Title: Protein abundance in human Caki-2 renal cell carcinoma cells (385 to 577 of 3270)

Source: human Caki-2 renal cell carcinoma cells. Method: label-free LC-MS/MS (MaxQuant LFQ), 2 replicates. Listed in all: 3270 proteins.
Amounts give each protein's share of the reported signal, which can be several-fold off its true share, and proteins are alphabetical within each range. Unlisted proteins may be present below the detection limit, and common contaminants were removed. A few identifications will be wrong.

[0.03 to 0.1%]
AARS1 (Alanine--tRNA ligase, cytoplasmic); ACTR2 (Actin-related protein 2); AKR1A1 (Aldo-keto reductase family 1 member A1); ALDH2 (Aldehyde dehydrogenase, mitochondrial); ALYREF (THO complex subunit 4); ARPC2 (Actin-related protein 2/3 complex subunit 2); CKAP4 (Cytoskeleton-associated protein 4); CORO1C/CORO6 (Coronin-1C); CSTB (Cystatin-B); DDX21 (Nucleolar RNA helicase 2); DYNLL1 (Dynein light chain 1, cytoplasmic); ECH1 (Delta(3,5)-Delta(2,4)-dienoyl-CoA isomerase, mitochondrial); EIF3D (Eukaryotic translation initiation factor 3 subunit D); EIF3I (Eukaryotic translation initiation factor 3 subunit I); EIF3L (Eukaryotic translation initiation factor 3 subunit L).
EIF4A3 (Eukaryotic initiation factor 4A-III); EIF5B (Eukaryotic translation initiation factor 5B); EWSR1 (RNA-binding protein EWS); FUS (RNA-binding protein FUS); G3BP1 (Ras GTPase-activating protein-binding protein 1); GCN1 (Stalled ribosome sensor GCN1); GLO1 (Lactoylglutathione lyase); GNAI2 (Guanine nucleotide-binding protein G(i) subunit alpha-2); GSPT1/GSPT2 (Eukaryotic peptide chain release factor GTP-binding subunit ERF3A); HSD17B10 (3-hydroxyacyl-CoA dehydrogenase type-2); IARS1 (Isoleucine--tRNA ligase, cytoplasmic); IDH1 (Isocitrate dehydrogenase [NADP] cytoplasmic); ITGA3 (Integrin alpha-3); KHSRP (Far upstream element-binding protein 2); KPNA2 (Importin subunit alpha-1).
LAMC1 (Laminin subunit gamma-1); MACROH2A1 (Core histone macro-H2A.1); MCM2 (DNA replication licensing factor MCM2); MCM3 (DNA replication licensing factor MCM3); MCM7 (DNA replication licensing factor MCM7); MYL1/MYL3 (Myosin light chain 1/3, skeletal muscle isoform); NAMPT (Nicotinamide phosphoribosyltransferase); NCEH1 (Neutral cholesterol ester hydrolase 1); NPEPPS/NPEPPSL1 (Puromycin-sensitive aminopeptidase); NUDC (Nuclear migration protein nudC); PDXK (Pyridoxal kinase); PITRM1 (Presequence protease, mitochondrial); PPP2CA (Serine/threonine-protein phosphatase 2A catalytic subunit alpha isoform); PRDX4 (Peroxiredoxin-4); PRPF8 (Pre-mRNA-processing-splicing factor 8).
PSMA4 (Proteasome subunit alpha type-4); PSMC5 (26S proteasome regulatory subunit 8); PSMD11 (26S proteasome non-ATPase regulatory subunit 11); PSMD3 (26S proteasome non-ATPase regulatory subunit 3); PSMD6 (26S proteasome non-ATPase regulatory subunit 6); PTMA (Prothymosin alpha); QARS1 (Glutamine--tRNA ligase); RAB7A (Ras-related protein Rab-7a); RAC1 (Ras-related C3 botulinum toxin substrate 1); RECQL (ATP-dependent DNA helicase Q1); RPL19 (Large ribosomal subunit protein eL19); RPL22 (Large ribosomal subunit protein eL22); RPL27A (Large ribosomal subunit protein uL15); RPL31 (Large ribosomal subunit protein eL31); RPL35 (Large ribosomal subunit protein uL29).
RPL37A/RPL37AP8 (Large ribosomal subunit protein eL43); RPL38 (Large ribosomal subunit protein eL38); RPS21 (Small ribosomal subunit protein eS21); RPS26/RPS26P11 (Small ribosomal subunit protein eS26); RPS5 (Small ribosomal subunit protein uS7); RPS7 (Small ribosomal subunit protein eS7); S100A6 (Protein S100-A6); SF3B2 (Splicing factor 3B subunit 2); SNRNP200 (U5 small nuclear ribonucleoprotein 200 kDa helicase); SRI (Sorcin); SRSF1 (Serine/arginine-rich splicing factor 1); SSB (Lupus La protein); TARS1 (Threonine--tRNA ligase 1, cytoplasmic); TUBB6 (Tubulin beta-6 chain); UBE2L3 (Ubiquitin-conjugating enzyme E2 L3).
USP5 (Ubiquitin carboxyl-terminal hydrolase 5); YWHAG (14-3-3 protein gamma).

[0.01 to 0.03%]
ABCE1 (ATP-binding cassette sub-family E member 1); ACOT7/ACOT7L (Cytosolic acyl coenzyme A thioester hydrolase); ALDH18A1 (Delta-1-pyrroline-5-carboxylate synthase); ALDOC (Fructose-bisphosphate aldolase C); ANP32A/ANP32D/ANP32CP (Acidic leucine-rich nuclear phosphoprotein 32 family member A); ANXA11/ANXA13 (Annexin A11); APEX1 (DNA repair nuclease/redox regulator APEX1); ARCN1 (Coatomer subunit delta); ATP1B1 (Sodium/potassium-transporting ATPase subunit beta-1); ATPAF1 (ATP synthase mitochondrial F1 complex assembly factor 1); BOLA2 (BolA-like protein 2).
BSG (Basigin); BTF3 (Transcription factor BTF3); BUB3 (Mitotic checkpoint protein BUB3); C1QBP (Complement component 1 Q subcomponent-binding protein, mitochondrial); CA2 (Carbonic anhydrase 2); CAPN2 (Calpain-2 catalytic subunit); CAST (Calpastatin); CDV3 (Protein CDV3 homolog); COPG1 (Coatomer subunit gamma-1); CRYZ (Quinone oxidoreductase); CSDE1 (Cold shock domain-containing protein E1).
CSNK2A1/CSNK2A3 (Casein kinase II subunit alpha); CSRP1 (Cysteine and glycine-rich protein 1); CTNNA1/CTNNA2/CTNNA3 (Catenin alpha-1); DCTN2 (Dynactin subunit 2); DDB1 (DNA damage-binding protein 1); DDT/DDTL (D-dopachrome decarboxylase); DHX15 (ATP-dependent RNA helicase DHX15); DNM2 (Dynamin-2); EEF1A2 (Elongation factor 1-alpha 2); EHD1 (EH domain-containing protein 1); EIF2S2 (Eukaryotic translation initiation factor 2 subunit 2).
EIF3E (Eukaryotic translation initiation factor 3 subunit E); EIF4H (Eukaryotic translation initiation factor 4H); EIF6 (Eukaryotic translation initiation factor 6); ELAVL1/ELAVL2/ELAVL4 (ELAV-like protein 1); EPB41L2 (Band 4.1-like protein 2); ERH (Enhancer of rudimentary homolog); ESD (S-formylglutathione hydrolase); FH (Fumarate hydratase, mitochondrial); FHL1 (Four and a half LIM domains protein 1); FKBP3 (Peptidyl-prolyl cis-trans isomerase FKBP3); GCLM (Glutamate--cysteine ligase regulatory subunit).
GLRX3 (Glutaredoxin-3); GNB1/GNB3 (Guanine nucleotide-binding protein G(I)/G(S)/G(T) subunit beta-1); GSS (Glutathione synthetase); HARS1 (Histidine--tRNA ligase, cytoplasmic); HDLBP (Vigilin); HNRNPR (Heterogeneous nuclear ribonucleoprotein R); HNRNPUL1 (Heterogeneous nuclear ribonucleoprotein U-like protein 1); ILF2 (Interleukin enhancer-binding factor 2); IMMT (MICOS complex subunit MIC60); IPO7 (Importin-7); ITGB3 (Integrin beta-3).
JPT1 (Jupiter microtubule associated homolog 1); KTN1/MARF1 (Kinectin); MAP4 (Microtubule-associated protein 4); MARS1 (Methionine--tRNA ligase, cytoplasmic); MCM4/MCM8 (DNA replication licensing factor MCM4); MCM6 (DNA replication licensing factor MCM6); MTPN (Myotrophin); MYDGF (Myeloid-derived growth factor); MYO1C (Unconventional myosin-Ic); NARS1 (Asparagine--tRNA ligase, cytoplasmic); NUDT5 (ADP-sugar pyrophosphatase).
NUP205 (Nuclear pore complex protein Nup205); PAPSS2 (Bifunctional 3'-phosphoadenosine 5'-phosphosulfate synthase 2); PDLIM7 (PDZ and LIM domain protein 7); PLOD2 (Procollagen-lysine,2-oxoglutarate 5-dioxygenase 2); POR (NADPH--cytochrome P450 reductase); PPM1G (Protein phosphatase 1G); PRPS2 (Ribose-phosphate pyrophosphokinase 2); PSMA3 (Proteasome subunit alpha type-3); PSMB2 (Proteasome subunit beta type-2); PSMC4 (26S proteasome regulatory subunit 6B); PSMD13 (26S proteasome non-ATPase regulatory subunit 13).
PSMD4 (26S proteasome non-ATPase regulatory subunit 4); QPRT (Nicotinate-nucleotide pyrophosphorylase [carboxylating]); RAB11B/RAB11A (Ras-related protein Rab-11B); RAB1B/RAB1C (Ras-related protein Rab-1B); RALY (RNA-binding protein Raly); RANGAP1 (Ran GTPase-activating protein 1); RAP1B/RAP1BL (Ras-related protein Rap-1b); RBBP4 (Histone-binding protein RBBP4); RBM3 (RNA-binding protein 3); RCN1 (Reticulocalbin-1); RNPEP (Aminopeptidase B).
RPL28 (Large ribosomal subunit protein eL28); RPL34 (Large ribosomal subunit protein eL34); RPL36 (Large ribosomal subunit protein eL36); RPN1 (Dolichyl-diphosphooligosaccharide--protein glycosyltransferase subunit 1); RPS24 (Small ribosomal subunit protein eS24); RPS27 (Small ribosomal subunit protein eS27); RPS28 (Small ribosomal subunit protein eS28); RRBP1/NIN (Ribosome-binding protein 1); RUVBL1 (RuvB-like 1); RUVBL2 (RuvB-like 2); S100A4 (Protein S100-A4).
SDCBP (Syntenin-1); SERBP1 (SERPINE1 mRNA-binding protein 1); SLC25A3 (Solute carrier family 25 member 3); SLC2A1 (Solute carrier family 2, facilitated glucose transporter member 1); SNRPB/SNRPN (Small nuclear ribonucleoprotein-associated proteins B and B'); SNRPD2 (Small nuclear ribonucleoprotein Sm D2); SNRPD3 (Small nuclear ribonucleoprotein Sm D3); SRSF3 (Serine/arginine-rich splicing factor 3); SRSF7 (Serine/arginine-rich splicing factor 7); TNPO1 (Transportin-1); TP53I3 (Quinone oxidoreductase PIG3).
TRAP1 (Heat shock protein 75 kDa, mitochondrial); TXNDC17 (Thioredoxin domain-containing protein 17); TXNL1 (Thioredoxin-like protein 1); VAT1 (Synaptic vesicle membrane protein VAT-1 homolog); VDAC3 (Non-selective voltage-gated ion channel VDAC3); XPO1 (Exportin-1).